**ilvK (Branched-chain-amino-acid aminotransferase 2) in Bacillus subtilis [P39576]**

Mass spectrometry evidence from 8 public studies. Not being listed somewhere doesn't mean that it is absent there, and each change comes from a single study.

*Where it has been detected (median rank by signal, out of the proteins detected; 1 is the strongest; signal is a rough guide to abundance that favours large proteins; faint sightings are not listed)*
- pellicle biofilm — #120 of 2500 (1 study)
- cultured cells — #360 of 1700 (6 studies, 150 to 510)

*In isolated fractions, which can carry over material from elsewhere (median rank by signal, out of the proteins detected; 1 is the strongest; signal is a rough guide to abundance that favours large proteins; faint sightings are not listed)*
- cultured cells, cytosol — #180 of 1100 (1 study)
- cultured cells, soluble fraction — #270 of 1700 (1 study)

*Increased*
- 3% ethanol (60 min) vs untreated [Bacillus subtilis PY79 wild-type cells]: 2.1-fold (n=3)
- 3% ethanol (60 min) vs untreated, in stressosome deletion strain [Bacillus subtilis PY79 cells with clean deletion of rsbRA-rsbS and all other stressosome components]: 2-fold (n=3)

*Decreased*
- 60 min at 54 °C vs before heat shock, wild type [Bacillus subtilis cultures grown in LB medium at 37 °C]: 2.3-fold (n=3)
- 30 min at 54 °C vs before heat shock, ymcA deletion [Bacillus subtilis cultures grown in LB medium at 37 °C]: 3-fold (n=3)
- 60 min at 54 °C vs before heat shock, ymcA deletion [Bacillus subtilis cultures grown in LB medium at 37 °C]: 4.7-fold (n=3)
- ymcA deletion vs wild type, late exponential phase [Bacillus subtilis 168 cells grown in LB]: 1.7-fold (n=4)
- 20 h vs 8 h of biofilm growth [pellicle biofilm of Bacillus subtilis NCIB 3610]: 1.9-fold (n=3)
- 32 h vs 8 h of biofilm growth [pellicle biofilm of Bacillus subtilis NCIB 3610]: 2-fold (n=3)